Title: Ubiquitin conjugation factor E4 (UBE4A), Sus scrofa

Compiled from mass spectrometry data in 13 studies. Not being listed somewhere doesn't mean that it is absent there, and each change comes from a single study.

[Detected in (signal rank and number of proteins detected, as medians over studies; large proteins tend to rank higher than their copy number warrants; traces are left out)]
• stomach fundus | no. 830 of 2400 (1 study)
• cecum | no. 1500 of 3500 (1 study)
• ileum | no. 1500 of 3300 (1 study)
• skeletal muscle | no. 1600 of 3000 (1 study)
• pancreatic ductal organoids | no. 2700 of 8300 (1 study)
• caudate nucleus | no. 2300 of 5100 (1 study)
• jejunum | no. 1900 of 3500 (1 study)
• endometrium | no. 2400 of 5100 (1 study)
• proximal colon | no. 2000 of 3500 (1 study)
• cerebral cortex | no. 2400 of 4600 (1 study)
• pancreas | no. 2900 of 6500 (2 studies, 2500 to 3400)
• anterior pituitary cells | no. 3200 of 6400 (1 study)
• lung | no. 3100 of 6100 (1 study)
• duodenum | no. 2400 of 3500 (1 study)
• lung | no. 2700 of 4600 (1 study)
• left atrium | no. 3400 of 5200 (1 study)
• right ventricle | no. 3300 of 5000 (1 study)
• longissimus dorsi muscle | no. 3400 of 5100 (1 study)
• liver | no. 3600 of 5600 (1 study)
• left ventricle | no. 3500 of 5000 (1 study)